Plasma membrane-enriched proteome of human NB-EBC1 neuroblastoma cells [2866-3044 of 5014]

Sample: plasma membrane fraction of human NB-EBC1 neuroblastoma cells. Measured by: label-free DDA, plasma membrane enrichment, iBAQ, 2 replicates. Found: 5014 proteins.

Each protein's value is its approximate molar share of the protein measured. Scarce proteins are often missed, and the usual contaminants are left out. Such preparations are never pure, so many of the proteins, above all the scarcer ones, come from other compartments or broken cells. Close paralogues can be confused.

| Symbol | Protein | Amount (ppm) | Found in | Usual location |
| --- | --- | --- | --- | --- |
| AP3B2 | AP-3 complex subunit beta-2 | 15 | 2/2 | cytoplasmic vesicle and clathrin-coated vesicle membrane |
| P4HA2 | Prolyl 4-hydroxylase subunit alpha-2 | 15 | 2/2 | endoplasmic reticulum |
| DPP7 | Dipeptidyl peptidase 2 | 15 | 2/2 | lysosome and cytoplasmic vesicle |
| FBLN1 | Fibulin-1 | 15 | 2/2 | secreted and extracellular space |
| TNFRSF1A | Tumor necrosis factor receptor superfamily member 1A | 15 | 2/2 | cell membrane and Golgi |
| SLC25A17 | Peroxisomal membrane protein PMP34 | 15 | 2/2 | cytoplasm and peroxisome |
| ASPH | Aspartyl/asparaginyl beta-hydroxylase | 15 | 2/2 | endoplasmic reticulum and sarcoplasmic reticulum membrane |
| PBDC1 | Protein PBDC1 | 15 | 2/2 |  |
| DNAJB12 | DnaJ homolog subfamily B member 12 | 15 | 1/2 | endoplasmic reticulum and nucleus |
| PDE3A | cGMP-inhibited 3',5'-cyclic phosphodiesterase 3A | 15 | 2/2 | membrane and cytoplasm |
| TMTC4 | Protein O-mannosyl-transferase TMTC4 | 15 | 2/2 | membrane and endoplasmic reticulum |
| ETFA | Electron transfer flavoprotein subunit alpha, mitochondrial | 15 | 2/2 | mitochondrion |
| GCLM | Glutamate--cysteine ligase regulatory subunit | 15 | 2/2 |  |
| NCBP2 | Nuclear cap-binding protein subunit 2 | 15 | 1/2 | nucleus and cytoplasm |
| ABCD1 | ATP-binding cassette sub-family D member 1 | 15 | 2/2 | peroxisome and mitochondrion |
| TFAP2A/TFAP2E/TFAP2B/… | Transcription factor AP-2-alpha | 15 | 2/2 | nucleus |
| CCDC77 | Coiled-coil domain-containing protein 77 | 15 | 2/2 |  |
| CNBP | CCHC-type zinc finger nucleic acid binding protein | 15 | 2/2 | nucleus and cytoplasm |
| EIF4E | Eukaryotic translation initiation factor 4E | 15 | 2/2 | cytoplasm and p-body |
| B4GALT1 | Beta-1,4-galactosyltransferase 1 | 15 | 2/2 | Golgi and cell membrane |
| TXNRD1 | Thioredoxin reductase 1, cytoplasmic | 15 | 2/2 | cytoplasm and nucleus |
| LACTB2 | Endoribonuclease LACTB2 | 15 | 2/2 | mitochondrion |
| PPP6C | Serine/threonine-protein phosphatase 6 catalytic subunit | 15 | 2/2 | mitochondrion and cytoplasm |
| BAK1 | Bcl-2 homologous antagonist/killer | 14 | 2/2 | mitochondrion |
| GNA12 | Guanine nucleotide-binding protein subunit alpha-12 | 14 | 2/2 | cell membrane and lateral cell membrane |
| GTF3C2 | General transcription factor 3C polypeptide 2 | 14 | 2/2 | nucleus |
| TMEM108 | Transmembrane protein 108 | 14 | 2/2 | membrane and postsynaptic density |
| ARV1 | Protein ARV1 | 14 | 2/2 | endoplasmic reticulum |
| JMJD6 | Bifunctional arginine demethylase and lysyl-hydroxylase JMJD6 | 14 | 2/2 | nucleus and nucleoplasm |
| CASD1 | N-acetylneuraminate (7)9-O-acetyltransferase | 14 | 2/2 | Golgi |
| VASN | Vasorin | 14 | 2/2 | membrane and secreted |
| MAP2K2 | Dual specificity mitogen-activated protein kinase kinase 2 | 14 | 2/2 | cytoplasm and membrane |
| CORO2A | Coronin-2A | 14 | 2/2 |  |
| TFAM | Transcription factor A, mitochondrial | 14 | 2/2 | mitochondrion |
| STOML1 | Stomatin-like protein 1 | 14 | 2/2 | membrane and late endosome membrane |
| PRKCI | Protein kinase C iota type | 14 | 2/2 | cytoplasm and membrane |
| MRPL37 | Large ribosomal subunit protein mL37 | 14 | 2/2 | mitochondrion |
| RPRD1B | Regulation of nuclear pre-mRNA domain-containing protein 1B | 14 | 2/2 | nucleus |
| RAC2 | Ras-related C3 botulinum toxin substrate 2 | 14 | 1/2 | cytoplasm |
| NEDD4L | E3 ubiquitin-protein ligase NEDD4-like | 14 | 2/2 | cytoplasm and Golgi |
| EEA1 | Early endosome antigen 1 | 14 | 2/2 | cytoplasm and early endosome membrane |
| GCH1 | GTP cyclohydrolase 1 | 14 | 2/2 | cytoplasm and nucleus |
| HMG20A | High mobility group protein 20A | 14 | 2/2 | nucleus |
| EXOSC5 | Exosome complex component RRP46 | 14 | 1/2 | nucleus and nucleolus |
| MAD2L1 | Mitotic spindle assembly checkpoint protein MAD2A | 14 | 2/2 | nucleus and chromosome |
| RNF7 | RING-box protein 2 | 14 | 2/2 | cytoplasm and nucleus |
| CYBA | Cytochrome b-245 light chain | 14 | 1/2 | cell membrane |
| SGTA | Small glutamine-rich tetratricopeptide repeat-containing protein alpha | 14 | 1/2 | cytoplasm and nucleus |
| FAM151A | Protein FAM151A | 14 | 2/2 | membrane |
| CAMLG | Guided entry of tail-anchored proteins factor CAMLG | 14 | 2/2 | endoplasmic reticulum |
| WDR20 | WD repeat-containing protein 20 | 14 | 2/2 | cytoplasm and nucleus |
| KIFAP3 | Kinesin-associated protein 3 | 14 | 2/2 |  |
| APLP1 | Amyloid beta precursor like protein 1 | 14 | 2/2 | cell membrane and cytoplasm |
| CMBL | Carboxymethylenebutenolidase homolog | 14 | 2/2 | cytoplasm and cytosol |
| ZDHHC18 | Palmitoyltransferase ZDHHC18 | 14 | 1/2 | Golgi |
| PLOD2 | Procollagen-lysine,2-oxoglutarate 5-dioxygenase 2 | 14 | 2/2 | rough endoplasmic reticulum membrane |
| DHX30 | ATP-dependent RNA helicase DHX30 | 14 | 2/2 | cytoplasm and mitochondrion |
| ARHGEF11 | Rho guanine nucleotide exchange factor 11 | 14 | 2/2 | cytoplasm and membrane |
| RAB3GAP1 | Rab3 GTPase-activating protein catalytic subunit | 14 | 2/2 | cytoplasm and endoplasmic reticulum |
| EHHADH | Peroxisomal bifunctional enzyme | 14 | 2/2 | peroxisome |
| FHL1 | Four and a half LIM domains protein 1 | 14 | 2/2 | cytoplasm and nucleus |
| CERT1 | Ceramide transfer protein | 14 | 2/2 | cytoplasm and Golgi |
| RECK | Reversion-inducing cysteine-rich protein with Kazal motifs | 14 | 2/2 | cell membrane |
| PRUNE1 | Exopolyphosphatase PRUNE1 | 14 | 2/2 | cytoplasm and nucleus |
| CEND1 | Cell cycle exit and neuronal differentiation protein 1 | 14 | 1/2 | membrane |
| PIP4K2C | Phosphatidylinositol 5-phosphate 4-kinase type-2 gamma | 14 | 2/2 | endoplasmic reticulum and cytoplasm |
| DNPEP | Aspartyl aminopeptidase | 14 | 2/2 | cytoplasm |
| TMEM9B | Transmembrane protein 9B | 14 | 1/2 | lysosome and early endosome membrane |
| CLU | Clusterin | 14 | 2/2 | secreted and cytoplasm |
| MAGEC2 | Melanoma-associated antigen C2 | 14 | 2/2 | cytoplasm and nucleus |
| ANKFY1 | Rabankyrin-5 | 14 | 2/2 | cytoplasm and endosome membrane |
| CBS | Cystathionine beta-synthase | 14 | 2/2 | cytoplasm and nucleus |
| PLCB1 | 1-phosphatidylinositol 4,5-bisphosphate phosphodiesterase beta-1 | 14 | 2/2 | nucleus and cytoplasm |
| FUT11 | GDP-fucose protein O-fucosyltransferase 4 | 14 | 2/2 | endoplasmic reticulum |
| MRPL40 | Large ribosomal subunit protein mL40 | 14 | 1/2 | mitochondrion |
| PSMG1 | Proteasome assembly chaperone 1 | 14 | 2/2 | cytoplasm and endoplasmic reticulum |
| CNOT1 | CCR4-NOT transcription complex subunit 1 | 14 | 2/2 | cytoplasm and p-body |
| AP3S1 | AP-3 complex subunit sigma-1 | 14 | 2/2 | Golgi and cytoplasmic vesicle membrane |
| NF1 | Neurofibromin | 14 | 2/2 | nucleus and nucleolus |
| QPCT | Glutaminyl-peptide cyclotransferase | 14 | 2/2 | secreted |
| RGMB | Repulsive guidance molecule B | 14 | 2/2 | cell membrane and membrane raft |
| MRPL54 | Large ribosomal subunit protein mL54 | 14 | 1/2 | mitochondrion |
| ZDHHC7 | Palmitoyltransferase ZDHHC7 | 13 | 2/2 | Golgi |
| CPPED1 | Serine/threonine-protein phosphatase CPPED1 | 13 | 2/2 | cytoplasm |
| DPP3 | Dipeptidyl peptidase 3 | 13 | 2/2 | cytoplasm and cytosol |
| CLMN | Calmin | 13 | 2/2 | membrane |
| ASRGL1 | Isoaspartyl peptidase/L-asparaginase | 13 | 2/2 | cytoplasm |
| SPAG9 | C-Jun-amino-terminal kinase-interacting protein 4 | 13 | 2/2 | cytoplasm and perinuclear region |
| KPNA1 | Importin subunit alpha-5 | 13 | 2/2 | cytoplasm and nucleus |
| DCAF7 | DDB1- and CUL4-associated factor 7 | 13 | 1/2 | cytoplasm and nucleus |
| NUDT19 | Acyl-coenzyme A diphosphatase NUDT19 | 13 | 2/2 | peroxisome |
| CEP44 | Centrosomal protein of 44 kDa | 13 | 2/2 | cytoplasm and cytoskeleton |
| PUM3 | Pumilio homolog 3 | 13 | 2/2 | nucleus and nucleolus |
| ITGA5 | Integrin alpha-5 | 13 | 2/2 | cell membrane and cell junction |
| DRG2 | Developmentally-regulated GTP-binding protein 2 | 13 | 2/2 | nucleus and cytoplasm |
| UBE2O | (E3-independent) E2 ubiquitin-conjugating enzyme | 13 | 2/2 | cytoplasm and nucleus |
| GGA1 | ADP-ribosylation factor-binding protein GGA1 | 13 | 2/2 | Golgi and endosome membrane |
| CCDC85C | Coiled-coil domain-containing protein 85C | 13 | 2/2 | cell junction and tight junction |
| RCN3 | Reticulocalbin-3 | 13 | 2/2 | endoplasmic reticulum |
| SMPD3 | Sphingomyelin phosphodiesterase 3 | 13 | 2/2 | Golgi and cell membrane |
| MARVELD1 | MARVEL domain-containing protein 1 | 13 | 1/2 | cell membrane and cytoplasm |
| RASA3 | Ras GTPase-activating protein 3 | 13 | 2/2 | cell membrane |
| ST6GALNAC5 | Alpha-N-acetylgalactosaminide alpha-2,6-sialyltransferase 5 | 13 | 2/2 | Golgi |
| SNX2 | Sorting nexin-2 | 13 | 2/2 | early endosome membrane and cell projection |
| FLNC | Filamin-C | 13 | 2/2 | cytoplasm and membrane |
| CLCN5 | H(+)/Cl(-) exchange transporter 5 | 13 | 2/2 | Golgi and endosome membrane |
| NDUFV3 | NADH dehydrogenase [ubiquinone] flavoprotein 3, mitochondrial | 13 | 1/2 | mitochondrion |
| DIPK1A | Divergent protein kinase domain 1A | 13 | 2/2 | endoplasmic reticulum |
| XK | Endoplasmic reticulum membrane adapter protein XK | 13 | 1/2 | endoplasmic reticulum |
| EPN2 | Epsin-2 | 13 | 2/2 | cytoplasm and cytoplasmic vesicle |
| SYT2 | Synaptotagmin-2 | 13 | 2/2 | cytoplasmic vesicle and secretory vesicle |
| CD276 | CD276 antigen | 13 | 1/2 | membrane |
| CHMP7 | Charged multivesicular body protein 7 | 13 | 2/2 | cytoplasm and nucleus |
| ANKH | Mineralization regulator ANKH | 13 | 2/2 | cell membrane |
| EXD2 | Exonuclease 3'-5' domain-containing protein 2 | 13 | 2/2 | mitochondrion and nucleus |
| PTPRN | Receptor-type tyrosine-protein phosphatase-like N | 13 | 2/2 | membrane and cytoplasmic vesicle |
| SPECC1 | Cytospin-B | 13 | 2/2 | nucleus and membrane |
| TPBGL | Trophoblast glycoprotein-like | 13 | 2/2 | membrane |
| POLA2 | DNA polymerase alpha subunit B | 13 | 2/2 | nucleus |
| STEAP2 | Metalloreductase STEAP2 | 13 | 2/2 | endosome membrane and cell membrane |
| SERPINE2 | Glia-derived nexin | 13 | 2/2 | secreted and extracellular space |
| EPS15L1 | Epidermal growth factor receptor substrate 15-like 1 | 13 | 2/2 | cell membrane and nucleus |
| CTCF | Transcriptional repressor CTCF | 13 | 2/2 | nucleus and nucleoplasm |
| SCD5 | Stearoyl-CoA desaturase 5 | 13 | 1/2 | endoplasmic reticulum |
| EIF3A | Eukaryotic translation initiation factor 3 subunit A | 13 | 2/2 | cytoplasm |
| CHST14 | Carbohydrate sulfotransferase 14 | 13 | 2/2 | Golgi |
| TNFRSF19 | Tumor necrosis factor receptor superfamily member 19 | 13 | 2/2 | membrane |
| SPART | Spartin | 13 | 2/2 | cytoplasm and midbody |
| SLC35B4 | Nucleotide sugar transporter SLC35B4 | 13 | 2/2 | endoplasmic reticulum |
| ILK | Scaffold protein ILK | 13 | 2/2 | cell junction and focal adhesion |
| VRK1 | Serine/threonine-protein kinase VRK1 | 13 | 2/2 | nucleus and cytoplasm |
| ACO1 | Cytoplasmic aconitate hydratase | 13 | 2/2 | cytoplasm and cytosol |
| NFXL1 | NF-X1-type zinc finger protein NFXL1 | 13 | 2/2 | membrane |
| ABHD17C | Alpha/beta hydrolase domain-containing protein 17C | 13 | 1/2 | recycling endosome membrane and cell projection |
| NDUFB7 | NADH dehydrogenase [ubiquinone] 1 beta subcomplex subunit 7 | 13 | 1/2 | mitochondrion |
| UROD | Uroporphyrinogen decarboxylase | 13 | 2/2 | cytoplasm and cytosol |
| TSPAN2 | Tetraspanin-2 | 13 | 1/2 | membrane |
| LONP2 | Lon protease homolog 2, peroxisomal | 13 | 2/2 | peroxisome |
| ADRA2A | Alpha-2A adrenergic receptor | 13 | 2/2 | cell membrane |
| MSH6 | DNA mismatch repair protein Msh6 | 13 | 2/2 | nucleus and chromosome |
| HIP1R | Huntingtin-interacting protein 1-related protein | 12 | 2/2 | cytoplasm and perinuclear region |
| ATP11A | Phospholipid-transporting ATPase IH | 12 | 2/2 | cell membrane and early endosome |
| ARIH2 | E3 ubiquitin-protein ligase ARIH2 | 12 | 2/2 | nucleus and cytoplasm |
| C2orf49 | Ashwin | 12 | 2/2 | nucleus |
| SLC1A3 | Excitatory amino acid transporter 1 | 12 | 2/2 | cell membrane |
| TCERG1 | Transcription elongation regulator 1 | 12 | 2/2 | nucleus |
| ATG101 | Autophagy-related protein 101 | 12 | 2/2 | cytoplasm and preautophagosomal structure |
| VASP | Vasodilator-stimulated phosphoprotein | 12 | 2/2 | cytoplasm and cytoskeleton |
| DUSP12 | Dual specificity protein phosphatase 12 | 12 | 2/2 | nucleus and cytoplasm |
| NT5DC2 | 5'-nucleotidase domain-containing protein 2 | 12 | 2/2 | cytoplasm |
| PWP1 | Periodic tryptophan protein 1 homolog | 12 | 2/2 | nucleus and nucleolus |
| TBK1 | Serine/threonine-protein kinase TBK1 | 12 | 2/2 | cytoplasm |
| BORCS5 | BLOC-1-related complex subunit 5 | 12 | 1/2 | lysosome |
| MIEF1 | Mitochondrial dynamics protein MIEF1 | 12 | 2/2 | mitochondrion |
| ATRN | Attractin | 12 | 2/2 | cell membrane and secreted |
| CYP2U1 | Cytochrome P450 2U1 | 12 | 2/2 | endoplasmic reticulum and microsome membrane |
| MT-ND5 | NADH-ubiquinone oxidoreductase chain 5 | 12 | 2/2 | mitochondrion |
| NAXE | NAD(P)H-hydrate epimerase | 12 | 2/2 | mitochondrion and secreted |
| CBX5 | Chromobox protein homolog 5 | 12 | 1/2 | nucleus and chromosome |
| MPDZ | Multiple PDZ domain protein | 12 | 2/2 | cell membrane and apical cell membrane |
| NIF3L1 | NIF3-like protein 1 | 12 | 2/2 | cytoplasm and nucleus |
| FBL | rRNA 2'-O-methyltransferase fibrillarin | 12 | 2/2 | nucleus and nucleolus |
| HP1BP3 | Heterochromatin protein 1-binding protein 3 | 12 | 2/2 | nucleus and chromosome |
| SMAD4 | Mothers against decapentaplegic homolog 4 | 12 | 2/2 | cytoplasm and nucleus |
| BCCIP | BRCA2 and CDKN1A-interacting protein | 12 | 1/2 | nucleus and cytoplasm |
| NIP7 | 60S ribosome subunit biogenesis protein NIP7 homolog | 12 | 2/2 | nucleus and nucleolus |
| SLC29A1 | Equilibrative nucleoside transporter 1 | 12 | 2/2 | basolateral cell membrane and apical cell membrane |
| SH3GLB2 | Endophilin-B2 | 12 | 2/2 | cytoplasm |
| DECR1 | 2,4-dienoyl-CoA reductase [(3E)-enoyl-CoA-producing], mitochondrial | 12 | 2/2 | mitochondrion |
| ARFGEF2 | Brefeldin A-inhibited guanine nucleotide-exchange protein 2 | 12 | 2/2 | cytoplasm and membrane |
| ARHGAP17 | Rho GTPase-activating protein 17 | 12 | 2/2 | membrane and cytoplasm |
| HAUS6 | HAUS augmin-like complex subunit 6 | 12 | 2/2 | cytoplasm and cytoskeleton |
| GGA2 | ADP-ribosylation factor-binding protein GGA2 | 12 | 2/2 | Golgi and endosome membrane |
| SLC12A4 | Solute carrier family 12 member 4 | 12 | 2/2 | cell membrane |
| MRPS31 | Small ribosomal subunit protein mS31 | 12 | 2/2 | mitochondrion |
| MCAM | Cell surface glycoprotein MUC18 | 12 | 2/2 | membrane |
| OTUD6B | Deubiquitinase OTUD6B | 12 | 2/2 |  |
| STIM2 | Stromal interaction molecule 2 | 12 | 2/2 | endoplasmic reticulum |
| PAK4 | Serine/threonine-protein kinase PAK 4 | 12 | 2/2 | cytoplasm |